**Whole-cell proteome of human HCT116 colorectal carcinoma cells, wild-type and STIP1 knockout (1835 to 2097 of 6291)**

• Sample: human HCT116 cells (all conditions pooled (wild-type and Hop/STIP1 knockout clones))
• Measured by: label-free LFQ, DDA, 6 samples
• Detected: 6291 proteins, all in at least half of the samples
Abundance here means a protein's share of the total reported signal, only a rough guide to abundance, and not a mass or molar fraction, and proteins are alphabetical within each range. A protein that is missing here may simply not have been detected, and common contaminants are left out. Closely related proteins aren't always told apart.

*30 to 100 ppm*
gene	protein
A0A1W2PRB8	Cofactor required for Sp1 transcriptional activation subunit 6
ACSF3	Malonate--CoA ligase ACSF3, mitochondrial
ADAM9	Disintegrin and metalloproteinase domain-containing protein 9
ADD1	Alpha-adducin
ADPGK	ADP-dependent glucokinase
AFG2A	ATPase family gene 2 protein homolog A
AGFG1	Arf-GAP domain and FG repeat-containing protein 1
ALDH16A1	Aldehyde dehydrogenase family 16 member A1
ALDH4A1	Delta-1-pyrroline-5-carboxylate dehydrogenase, mitochondrial
ALG13	UDP-N-acetylglucosamine transferase subunit ALG13
APP	Amyloid-beta precursor protein
ARHGAP1	Rho GTPase-activating protein 1
ARIH1	E3 ubiquitin-protein ligase ARIH1
ARL1	ADP-ribosylation factor-like protein 1
ARMC1	Armadillo repeat-containing protein 1
ARPC4	Actin-related protein 2/3 complex subunit 4
ARPC5	Actin-related protein 2/3 complex subunit 5
ASCC3	Activating signal cointegrator 1 complex subunit 3
ASF1B	Histone chaperone ASF1B
ASMTL	Probable bifunctional dTTP/UTP pyrophosphatase/methyltransferase protein
ATAD1	Outer mitochondrial transmembrane helix translocase
ATL2	Atlastin-2
ATOX1	Copper transport protein ATOX1
ATXN2	Ataxin-2
BRAT1	Integrator complex assembly factor BRAT1
BTAF1	TATA-binding protein-associated factor 172
C12orf57	Protein C10
C8orf33	UPF0488 protein C8orf33
CCDC51	Mitochondrial potassium channel
CCDC6	Coiled-coil domain-containing protein 6
CD2BP2	CD2 antigen cytoplasmic tail-binding protein 2
CDA	Cytidine deaminase
CDC40	Pre-mRNA-processing factor 17
CDK9	Cyclin-dependent kinase 9
CELF1	CUGBP Elav-like family member 1
CEP170	Centrosomal protein of 170 kDa
CETN2	Centrin-2
CHPF	Chondroitin sulfate synthase 2
CHTF18	Chromosome transmission fidelity protein 18 homolog
CIAO2B	Cytosolic iron-sulfur assembly component 2B
CISD1	CDGSH iron-sulfur domain-containing protein 1
CLPTM1	Putative lipid scramblase CLPTM1
CNP	2',3'-cyclic-nucleotide 3'-phosphodiesterase
CNPY3	Protein canopy homolog 3
COIL	Coilin
COPG2	Coatomer subunit gamma-2
COX17	Cytochrome c oxidase copper chaperone
CRABP2	Cellular retinoic acid-binding protein 2
CRLF3	Cytokine receptor-like factor 3
CSTF1	Cleavage stimulation factor subunit 1
CSTF3	Cleavage stimulation factor subunit 3
CTCF	Transcriptional repressor CTCF
CTSZ	Cathepsin Z
CWC27	Spliceosome-associated protein CWC27 homolog
CYP51A1	Lanosterol 14-alpha demethylase
DCP1A	mRNA-decapping enzyme 1A
DCXR	L-xylulose reductase
DDAH1	N(G),N(G)-dimethylarginine dimethylaminohydrolase 1
DDRGK1	DDRGK domain-containing protein 1
DPF2	Zinc finger protein ubi-d4
DYNC1I2	Cytoplasmic dynein 1 intermediate chain 2
DYNC1LI2	Cytoplasmic dynein 1 light intermediate chain 2
EBP	3-beta-hydroxysteroid-Delta(8),Delta(7)-isomerase
ECHDC1	Ethylmalonyl-CoA decarboxylase
ELP1	Elongator complex protein 1
ELP2	Elongator complex protein 2
EML2	Echinoderm microtubule-associated protein-like 2
ENDOD1	Endonuclease domain-containing 1 protein
FAM114A1	Protein NOXP20
FAM136A	Protein FAM136A
FAM91A1	Protein FAM91A1
FDFT1	Squalene synthase
FKBP8	Peptidyl-prolyl cis-trans isomerase FKBP8
GALNT2	Polypeptide N-acetylgalactosaminyltransferase 2
GFUS	GDP-L-fucose synthase
GIPC1	PDZ domain-containing protein GIPC1
GNPDA1	Glucosamine-6-phosphate deaminase 1
GNS	N-acetylglucosamine-6-sulfatase
GOLM1	Golgi membrane protein 1
GSDMD	Gasdermin-D
GSTK1	Glutathione S-transferase kappa 1
GTF2B	Transcription initiation factor IIB
GTF2E2	Transcription initiation factor IIE subunit beta
GTSF1	Gametocyte-specific factor 1
GYS1	Glycogen [starch] synthase, muscle
H1-10	Histone H1.10
HBS1L	HBS1-like protein
HDDC2	5'-deoxynucleotidase HDDC2
HGH1	Protein HGH1 homolog
HIP1R	Huntingtin-interacting protein 1-related protein
HM13	Signal peptide peptidase
HSBP1	Heat shock factor-binding protein 1
HSDL2	Hydroxysteroid dehydrogenase-like protein 2
IDH3G	Isocitrate dehydrogenase [NAD] subunit gamma, mitochondrial
IDI1	Isopentenyl-diphosphate Delta-isomerase 1
ILK	Scaffold protein ILK
INTS1	Integrator complex subunit 1
ISOC1	Isochorismatase domain-containing protein 1
ITGAV	Integrin alpha-V
IWS1	Protein IWS1 homolog
KDM1A	Lysine-specific histone demethylase 1A
KGD4	Alpha-ketoglutarate dehydrogenase component 4
KIF23	Kinesin-like protein KIF23
KRI1	Protein KRI1 homolog
LEMD3	Inner nuclear membrane protein Man1
LHPP	Phospholysine phosphohistidine inorganic pyrophosphate phosphatase
LSG1	Large subunit GTPase 1 homolog
LSM3	U6 snRNA-associated Sm-like protein LSm3
LSM6	U6 snRNA-associated Sm-like protein LSm6
MACROD1	ADP-ribose glycohydrolase MACROD1
MAP2K1	Dual specificity mitogen-activated protein kinase kinase 1
MAPT	Microtubule-associated protein tau
MED15	Mediator of RNA polymerase II transcription subunit 15
MELTF	Melanotransferrin
MESD	LRP chaperone MESD
METTL3	N(6)-adenosine-methyltransferase catalytic subunit METTL3
MGST3	Glutathione S-transferase 3, mitochondrial
MLF2	Myeloid leukemia factor 2
MRM3	rRNA methyltransferase 3, mitochondrial
MRPL17	Large ribosomal subunit protein bL17m
MRPL19	Large ribosomal subunit protein bL19m
MRPL38	Large ribosomal subunit protein mL38
MRPL39	Large ribosomal subunit protein mL39
MRPL4	Large ribosomal subunit protein uL4m
MRPL40	Large ribosomal subunit protein mL40
MRPL41	Large ribosomal subunit protein mL41
MRPL45	Large ribosomal subunit protein mL45
MRPS18B	Small ribosomal subunit protein mS40
MRPS6	Small ribosomal subunit protein bS6m
MSI2	RNA-binding protein Musashi homolog 2
MTPAP	Poly(A) RNA polymerase, mitochondrial
NCOA5	Nuclear receptor coactivator 5
NDC1	Nucleoporin NDC1
NDUFA12	NADH dehydrogenase [ubiquinone] 1 alpha subcomplex subunit 12
NDUFAB1	Acyl carrier protein, mitochondrial
NDUFS8	NADH dehydrogenase [ubiquinone] iron-sulfur protein 8, mitochondrial
NEDD8	NEDD8 ubiquitin like modifier
NELFCD	Negative elongation factor C/D
NEMF	Ribosome quality control complex subunit NEMF
NIP7	60S ribosome subunit biogenesis protein NIP7 homolog
NIPSNAP2	Protein NipSnap homolog 2
NKRF	NF-kappa-B-repressing factor
NOL11	Nucleolar protein 11
NOP53	Ribosome biogenesis protein NOP53
NUP188	Nucleoporin NUP188
NUP35	Nucleoporin NUP35
NUP85	Nuclear pore complex protein Nup85
OSBPL3	Oxysterol-binding protein-related protein 3
P4HA1	Prolyl 4-hydroxylase subunit alpha-1
PAFAH1B1	Platelet-activating factor acetylhydrolase IB subunit beta
PAK4	Serine/threonine-protein kinase PAK 4
PAPOLA	Poly(A) polymerase alpha
PC	Pyruvate carboxylase, mitochondrial
PCNP	PEST proteolytic signal-containing nuclear protein
PDCD10	Programmed cell death protein 10
PDIA5	Protein disulfide-isomerase A5
PELP1	Proline-, glutamic acid- and leucine-rich protein 1
PFDN4	Prefoldin subunit 4
PFN2	Profilin
PGP	Glycerol-3-phosphate phosphatase
PGRMC2	Membrane-associated progesterone receptor component 2
PHIP	PH-interacting protein
PHPT1	14 kDa phosphohistidine phosphatase
PLAA	Phospholipase A-2-activating protein
PLOD3	Multifunctional procollagen lysine hydroxylase and glycosyltransferase LH3
POLE3	DNA polymerase epsilon subunit 3
POLR1D	DNA-directed RNA polymerases I and III subunit RPAC2
POLR1G	DNA-directed RNA polymerase I subunit RPA34
POLR2I	DNA-directed RNA polymerase II subunit RPB9
POLR2J/POLR2J3/POLR2J2	DNA-directed RNA polymerase II subunit RPB11-a
POM121	Nuclear envelope pore membrane protein POM 121
PPFIA1	Liprin-alpha-1
PPIG	Peptidyl-prolyl cis-trans isomerase G
PPIL3	Peptidyl-prolyl cis-trans isomerase-like 3
PPP1R10	Serine/threonine-protein phosphatase 1 regulatory subunit 10
PPP1R7	Protein phosphatase 1 regulatory subunit 7
PPP2R2A	Serine/threonine-protein phosphatase 2A 55 kDa regulatory subunit B alpha isoform
PPP2R5D	Serine/threonine-protein phosphatase 2A 56 kDa regulatory subunit delta isoform
PPP3R1	Calcineurin subunit B type 1
PPP4C	Serine/threonine-protein phosphatase 4 catalytic subunit
PRIM2	DNA primase large subunit
PRKAR2A	cAMP-dependent protein kinase type II-alpha regulatory subunit
PSMB3	Proteasome subunit beta type-3
PSME4	Proteasome activator complex subunit 4
PSMF1	Proteasome inhibitor PI31 subunit
PTER	N-acetyltaurine hydrolase
PTRH2	Peptidyl-tRNA hydrolase 2, mitochondrial
QDPR	Dihydropteridine reductase
QRICH1	Transcriptional regulator QRICH1
RAB1A	Ras-related protein Rab-1A
RAB8A	Ras-related protein Rab-8A
RBM17	Splicing factor 45
REEP5	Receptor expression-enhancing protein 5
RETSAT	All-trans-retinol 13,14-reductase
RING1	E3 ubiquitin-protein ligase RING1
RPE	Ribulose-phosphate 3-epimerase
RPF1	Ribosome production factor 1
RPF2	Ribosome production factor 2 homolog
RRP1	Ribosomal RNA processing protein 1 homolog A
S100A14	Protein S100-A14
SAMHD1	Deoxynucleoside triphosphate triphosphohydrolase SAMHD1
SAP18	Histone deacetylase complex subunit SAP18
SAR1B	Small COPII coat GTPase SAR1B
SCARB2	Lysosome membrane protein 2
SCO1	Protein SCO1 homolog, mitochondrial
SCYL1	N-terminal kinase-like protein
SDAD1	Protein SDA1 homolog
SEC24B	Protein transport protein Sec24B
SEPTIN10	Septin-10
SERPINB5	Serpin B5
SLC12A2	Solute carrier family 12 member 2
SLC25A22	Mitochondrial glutamate carrier 1
SMARCB1	SWI/SNF-related matrix-associated actin-dependent regulator of chromatin subfamily B member 1
SNAP23	Synaptosomal-associated protein 23
SNCG	Gamma-synuclein
SNRPB/SNRPN	Small nuclear ribonucleoprotein-associated proteins B and B'
SNRPG/SNRPGP15	Small nuclear ribonucleoprotein G
SNX6	Sorting nexin-6
SPATS2	Spermatogenesis-associated serine-rich protein 2
SPCS2	Signal peptidase complex subunit 2
SPTLC2	Serine palmitoyltransferase 2
ST14	Suppressor of tumorigenicity 14 protein
STAM	Signal transducing adapter molecule 1
STRN4	Striatin-4
STT3B	Dolichyl-diphosphooligosaccharide--protein glycosyltransferase subunit STT3B
STUB1	E3 ubiquitin-protein ligase CHIP
STX7	Syntaxin-7
TBL2	Transducin beta-like protein 2
THOC2	THO complex subunit 2
THUMPD1	THUMP domain-containing protein 1
TIMM50	Mitochondrial import inner membrane translocase subunit TIM50
TIPRL	TIP41-like protein
TK1	Thymidine kinase, cytosolic
TM9SF2	Transmembrane 9 superfamily member 2
TNKS1BP1	182 kDa tankyrase-1-binding protein
TPD52	Tumor protein D52
TRIM33	E3 ubiquitin-protein ligase TRIM33
TRIOBP	TRIO and F-actin-binding protein
TRUB1	Pseudouridylate synthase TRUB1
TTC4	Tetratricopeptide repeat protein 4
TUBA4A	Tubulin alpha-4A chain
TXLNG	Gamma-taxilin
TXN2	Thioredoxin, mitochondrial
UBE2C	Ubiquitin-conjugating enzyme E2 C
UFM1	Ubiquitin-fold modifier 1
UQCRQ	Cytochrome b-c1 complex subunit 8
USP19	Ubiquitin carboxyl-terminal hydrolase
USP9X	Ubiquitin carboxyl-terminal hydrolase 9X
UTP15	U3 small nucleolar RNA-associated protein 15 homolog
UTP3	Something about silencing protein 10
VPS28	Vacuolar protein sorting-associated protein 28 homolog
WBP11	WW domain-binding protein 11
WDR3	WD repeat-containing protein 3
WDR5	WD repeat-containing protein 5
WTAP	Pre-mRNA-splicing regulator WTAP
YAP1	Transcriptional coactivator YAP1
YES1	Tyrosine-protein kinase Yes
ZCCHC8	Zinc finger CCHC domain-containing protein 8
ZMPSTE24	CAAX prenyl protease 1 homolog
ZNF326	DBIRD complex subunit ZNF326
ZNF512	Zinc finger protein 512
ZNF622	Cytoplasmic 60S subunit biogenesis factor ZNF622
ZNF787	Zinc finger protein 787